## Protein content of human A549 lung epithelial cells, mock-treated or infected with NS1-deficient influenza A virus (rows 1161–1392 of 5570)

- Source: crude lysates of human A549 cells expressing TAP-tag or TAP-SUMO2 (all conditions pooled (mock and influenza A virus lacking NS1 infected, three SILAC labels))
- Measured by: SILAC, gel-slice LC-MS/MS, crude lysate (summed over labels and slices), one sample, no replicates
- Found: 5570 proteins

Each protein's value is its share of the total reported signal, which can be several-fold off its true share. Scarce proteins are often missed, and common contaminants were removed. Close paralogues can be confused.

rank	gene	description	share (ppm)
1161	COPS2	COP9 signalosome complex subunit 2	87
1162	DIABLO	Diablo IAP-binding mitochondrial protein	87
1163	PIR	Pirin	86
1164	RPL37A	Large ribosomal subunit protein eL43	86
1165	EPB41L1	Band 4.1-like protein 1	86
1166	FUBP3	Far upstream element-binding protein 3	86
1167	ABCF2	ATP-binding cassette sub-family F member 2	86
1168	ARHGEF1	Rho guanine nucleotide exchange factor 1	86
1169	CYB5R3	NADH-cytochrome b5 reductase 3	86
1170	ILK	Scaffold protein ILK	86
1171	GTF3C1	General transcription factor 3C polypeptide 1	86
1172	CHCHD3	MICOS complex subunit MIC19	85
1173	SMARCC2	SWI/SNF complex subunit SMARCC2	85
1174	LAMP2	Lysosome-associated membrane glycoprotein 2	85
1175	PITPNB	Phosphatidylinositol transfer protein beta isoform	85
1176	PRRC2C	Protein PRRC2C	85
1177	PITPNA	Phosphatidylinositol transfer protein alpha isoform	85
1178	ATP6V0D1	V-type proton ATPase subunit d 1	84
1179	BAG2	BAG family molecular chaperone regulator 2	84
1180	GFM1	Elongation factor G, mitochondrial	84
1181	CTNNB1	Catenin beta-1	84
1182	RAB34	Ras-related protein Rab-34	84
1183	POLR2A	DNA-directed RNA polymerase II subunit RPB1	84
1184	GET3	ATPase GET3	84
1185	EEA1	Early endosome antigen 1	84
1186	DNAJC13	DnaJ homolog subfamily C member 13	84
1187	SNRPD1	Small nuclear ribonucleoprotein Sm D1	84
1188	KLC1	Kinesin light chain 1	83
1189	SCARB2	Lysosome membrane protein 2	83
1190	LIG1	DNA ligase 1	83
1191	SH3KBP1	SH3 domain-containing kinase-binding protein 1	83
1192	IAH1	Isoamyl acetate-hydrolyzing esterase 1 homolog	83
1193	GLG1	Golgi apparatus protein 1	83
1194	TMEM43	Transmembrane protein 43	83
1195	COPS5	COP9 signalosome complex subunit 5	83
1196	NCAPH	Condensin complex subunit 2	83
1197	KCNH4	Voltage-gated delayed rectifier potassium channel KCNH4	83
1198	HPCAL1	Hippocalcin-like protein 1	82
1199	UBE2O	(E3-independent) E2 ubiquitin-conjugating enzyme	82
1200	TBCA	Tubulin-specific chaperone A	82
1201	GRWD1	Glutamate-rich WD repeat-containing protein 1	82
1202	UBE2D3/UBE2D2	Ubiquitin-conjugating enzyme E2 D3	82
1203	SEC23B	Protein transport protein Sec23B	82
1204	TMEM205	Transmembrane protein 205	82
1205	TNFAIP2	Tumor necrosis factor alpha-induced protein 2	82
1206	ERP44	Endoplasmic reticulum resident protein 44	82
1207	CNN3	Calponin-3	82
1208	TST	Thiosulfate sulfurtransferase	82
1209	UTRN	Utrophin	82
1210	DHRS7	Dehydrogenase/reductase SDR family member 7	82
1211	METAP1	Methionine aminopeptidase 1	82
1212	ZFR	Zinc finger RNA-binding protein	82
1213	SGTA	Small glutamine-rich tetratricopeptide repeat-containing protein alpha	81
1214	EIF4E	Eukaryotic translation initiation factor 4E	81
1215	PRPSAP2	Phosphoribosyl pyrophosphate synthase-associated protein 2	81
1216	ELP1	Elongator complex protein 1	81
1217	SRP14	Signal recognition particle 14 kDa protein	81
1218	GALE	UDP-glucose 4-epimerase	81
1219	NUP107	Nuclear pore complex protein Nup107	81
1220	DNAAF5	Dynein axonemal assembly factor 5	80
1221	IDH3B	Isocitrate dehydrogenase [NAD] subunit beta, mitochondrial	80
1222	PTPA	Serine/threonine-protein phosphatase 2A activator	80
1223	ARHGAP35	Rho GTPase-activating protein 35	80
1224	NDUFA10	NADH dehydrogenase [ubiquinone] 1 alpha subcomplex subunit 10, mitochondrial	80
1225	SHMT1	Serine hydroxymethyltransferase, cytosolic	80
1226	NPLOC4	Nuclear protein localization protein 4 homolog	80
1227	KPNA4	Importin subunit alpha-3	80
1228	PGRMC2	Membrane-associated progesterone receptor component 2	80
1229	SNX2	Sorting nexin-2	80
1230	GSN	Gelsolin	80
1231	SFXN3	Sideroflexin-3	80
1232	TCOF1	Treacle protein	80
1233	EPS8L2	Epidermal growth factor receptor kinase substrate 8-like protein 2	79
1234	SPCS2	Signal peptidase complex subunit 2	79
1235	TRIP12	E3 ubiquitin-protein ligase TRIP12	79
1236	ATP6V1C1	V-type proton ATPase subunit C 1	79
1237	CROCC	Rootletin	79
1238	GRB2	Growth factor receptor-bound protein 2	79
1239	GGCT	Gamma-glutamylcyclotransferase	78
1240	DARS2	Aspartate--tRNA ligase, mitochondrial	78
1241	SEC22B	Vesicle-trafficking protein SEC22b	78
1242	SRSF9	Serine/arginine-rich splicing factor 9	78
1243	AK1	Adenylate kinase isoenzyme 1	78
1244	CHP1	Calcineurin B homologous protein 1	78
1245	ADK	Adenosine kinase	78
1246	DBNL	Drebrin-like protein	78
1247	U2SURP	U2 snRNP-associated SURP motif-containing protein	78
1248	TBL3	Transducin beta-like protein 3	78
1249	FECH	Ferrochelatase, mitochondrial	77
1250	P3H1	Prolyl 3-hydroxylase 1	77
1251	WASHC4	WASH complex subunit 4	77
1252	GNL3	Guanine nucleotide-binding protein-like 3	77
1253	DNAJC8	DnaJ homolog subfamily C member 8	77
1254	BCCIP	BRCA2 and CDKN1A-interacting protein	77
1255	TSFM	Elongation factor Ts, mitochondrial	77
1256	TNKS1BP1	182 kDa tankyrase-1-binding protein	77
1257	TRIP13	Pachytene checkpoint protein 2 homolog	77
1258	FTL	Ferritin light chain	77
1259	TBRG4	FAST kinase domain-containing protein 4	77
1260	STAU1	Double-stranded RNA-binding protein Staufen homolog 1	76
1261	WDR75	WD repeat-containing protein 75	76
1262	HSDL2	Hydroxysteroid dehydrogenase-like protein 2	76
1263	ITGB5	Integrin beta-5	76
1264	BASP1	Brain acid soluble protein 1	76
1265	HAT1	Histone acetyltransferase type B catalytic subunit	76
1266	ACAA1	3-ketoacyl-CoA thiolase, peroxisomal	75
1267	DDX24	ATP-dependent RNA helicase DDX24	75
1268	SUCLG1	Succinate--CoA ligase [ADP/GDP-forming] subunit alpha, mitochondrial	75
1269	ARL8A	ADP-ribosylation factor-like protein 8A	75
1270	ERH	Enhancer of rudimentary homolog	75
1271	FLOT2	Flotillin-2	75
1272	VAPB	Vesicle-associated membrane protein-associated protein B/C	75
1273	POLDIP2	Polymerase delta-interacting protein 2	75
1274	PC	Pyruvate carboxylase, mitochondrial	75
1275	SWAP70	Switch-associated protein 70	75
1276	NIFK	MKI67 FHA domain-interacting nucleolar phosphoprotein	75
1277	FADS2	Acyl-CoA 6-desaturase	74
1278	POLR1A	DNA-directed RNA polymerase I subunit RPA1	74
1279	AK3	GTP:AMP phosphotransferase AK3, mitochondrial	74
1280	FAM50A	Protein FAM50A	74
1281	HMGB2	High mobility group protein B2	74
1282	RHOA	Transforming protein RhoA	74
1283	IGF2R	Cation-independent mannose-6-phosphate receptor	74
1284	PARP4	Protein mono-ADP-ribosyltransferase PARP4	73
1285	DDX47	Probable ATP-dependent RNA helicase DDX47	73
1286	DBN1	Drebrin	73
1287	DCTPP1	dCTP pyrophosphatase 1	73
1288	TRMT10C	tRNA methyltransferase 10 homolog C	73
1289	EWSR1	RNA-binding protein EWS	73
1290	FAH	Fumarylacetoacetase	73
1291	SEC61A1	Protein transport protein Sec61 subunit alpha isoform 1	72
1292	KPNA6/KPNA5	Importin subunit alpha-7	72
1293	DERA	Deoxyribose-phosphate aldolase	72
1294	DDX54	ATP-dependent RNA helicase DDX54	72
1295	SUCLG2	Succinate--CoA ligase [GDP-forming] subunit beta, mitochondrial	72
1296	YKT6	Synaptobrevin homolog YKT6	72
1297	ARL1	ADP-ribosylation factor-like protein 1	72
1298	SNU13	NHP2-like protein 1	71
1299	RAB1A	Ras-related protein Rab-1A	71
1300	DAP3	Small ribosomal subunit protein mS29	71
1301	CLIC4	Chloride intracellular channel protein 4	71
1302	MPST	3-mercaptopyruvate sulfurtransferase	71
1303	GRSF1	G-rich sequence factor 1	71
1304	PLA2G4A	Cytosolic phospholipase A2	71
1305	NOL6	Nucleolar protein 6	71
1306	RRM2	Ribonucleoside-diphosphate reductase subunit M2	70
1307	ALDH16A1	Aldehyde dehydrogenase family 16 member A1	70
1308	DHX36	ATP-dependent DNA/RNA helicase DHX36	70
1309	DNM1	Dynamin-1	70
1310	MEMO1	Protein MEMO1	70
1311	PRPSAP1	Phosphoribosyl pyrophosphate synthase-associated protein 1	70
1312	MCU	Calcium uniporter protein, mitochondrial	70
1313	CIAPIN1	Anamorsin	70
1314	EEF1E1	Eukaryotic translation elongation factor 1 epsilon-1	70
1315	BCLAF1	Bcl-2-associated transcription factor 1	70
1316	CAPG	Macrophage-capping protein	70
1317	NUP88	Nuclear pore complex protein Nup88	70
1318	FHL2	Four and a half LIM domains protein 2	70
1319	CNN2	Calponin-2	70
1320	PDXDC1	Pyridoxal-dependent decarboxylase domain-containing protein 1	69
1321	CUL3	Cullin-3	69
1322	FMC1/LUC7L2	Protein FMC1 homolog	69
1323	SEPTIN11	Septin-11	69
1324	SYNE1	Nesprin-1	69
1325	OVCA2	Esterase OVCA2	69
1326	DDX19A/DDX19B	ATP-dependent RNA helicase DDX19A	68
1327	CPOX	Oxygen-dependent coproporphyrinogen-III oxidase, mitochondrial	68
1328	BAX	Apoptosis regulator BAX	68
1329	COPZ1	Coatomer subunit zeta-1	68
1330	HEBP1	Heme-binding protein 1	68
1331	LPP	Lipoma-preferred partner	68
1332	TIAL1	Nucleolysin TIAR	68
1333	TSR1	Pre-rRNA-processing protein TSR1 homolog	68
1334	UFD1	Ubiquitin recognition factor in ER-associated degradation protein 1	68
1335	PRPS2	Ribose-phosphate pyrophosphokinase 2	68
1336	THUMPD1	THUMP domain-containing protein 1	68
1337	PRKAR2A	cAMP-dependent protein kinase type II-alpha regulatory subunit	67
1338	MBOAT7	Membrane-bound acylglycerophosphatidylinositol O-acyltransferase MBOAT7	67
1339	EIF2B1	Translation initiation factor eIF2B subunit alpha	67
1340	PPME1	Protein phosphatase methylesterase 1	67
1341	COPS3	COP9 signalosome complex subunit 3	67
1342	MCCC2	Methylcrotonoyl-CoA carboxylase beta chain, mitochondrial	67
1343	PLS1	Plastin-1	67
1344	ME2	NAD-dependent malic enzyme, mitochondrial	67
1345	MAP2K1	Dual specificity mitogen-activated protein kinase kinase 1	67
1346	NAGK	N-acetyl-D-glucosamine kinase	67
1347	ENO2	Gamma-enolase	67
1348	WASHC5	WASH complex subunit 5	66
1349	AQR	RNA helicase aquarius	66
1350	PPP6C	Serine/threonine-protein phosphatase 6 catalytic subunit	66
1351	TBL2	Transducin beta-like protein 2	66
1352	SYNGR2	Synaptogyrin-2	66
1353	VASP	Vasodilator-stimulated phosphoprotein	66
1354	RDH11	Retinol dehydrogenase 11	66
1355	FXR1	RNA-binding protein FXR1	66
1356	APEH	Acylamino-acid-releasing enzyme	66
1357	CDC42BPB	Serine/threonine-protein kinase MRCK beta	66
1358	RBM12	RNA-binding protein 12	65
1359	PRPF40A	Pre-mRNA-processing factor 40 homolog A	65
1360	TAF15	TATA-binding protein-associated factor 2N	65
1361	USP15	Ubiquitin carboxyl-terminal hydrolase 15	65
1362	CD109	CD109 antigen	65
1363	NT5DC1	5'-nucleotidase domain-containing protein 1	65
1364	GAR1	H/ACA ribonucleoprotein complex subunit 1	65
1365	PPID	Peptidyl-prolyl cis-trans isomerase D	65
1366	FLOT1	Flotillin-1	65
1367	NUP153	Nuclear pore complex protein Nup153	65
1368	DENR	Density-regulated protein	65
1369	LNPEP	Leucyl-cystinyl aminopeptidase	65
1370	RBM28	RNA-binding protein 28	65
1371	SCRN1	Secernin-1	65
1372	LMCD1	LIM and cysteine-rich domains protein 1	65
1373	COPS6	COP9 signalosome complex subunit 6	65
1374	ARF6	ADP-ribosylation factor 6	65
1375	FERMT2	Fermitin family homolog 2	65
1376	PPIF	Peptidyl-prolyl cis-trans isomerase F, mitochondrial	65
1377	ADI1	Acireductone dioxygenase	65
1378	PTRH2	Peptidyl-tRNA hydrolase 2, mitochondrial	65
1379	WDR43	WD repeat-containing protein 43	64
1380	PACSIN2	Protein kinase C and casein kinase substrate in neurons protein 2	64
1381	CD59	CD59 glycoprotein	64
1382	THOP1	Thimet oligopeptidase	64
1383	DPM1	Dolichol-phosphate mannosyltransferase subunit 1	64
1384	RPA2	Replication protein A 32 kDa subunit	64
1385	DKC1	H/ACA ribonucleoprotein complex subunit DKC1	64
1386	MTHFD1L	Monofunctional C1-tetrahydrofolate synthase, mitochondrial	64
1387	HRAS	GTPase HRas	64
1388	UCHL3	Ubiquitin carboxyl-terminal hydrolase isozyme L3	64
1389	AP1B1	AP-1 complex subunit beta-1	64
1390	SNX5	Sorting nexin-5	64
1391	NUP188	Nucleoporin NUP188	64
1392	NIP7	60S ribosome subunit biogenesis protein NIP7 homolog	64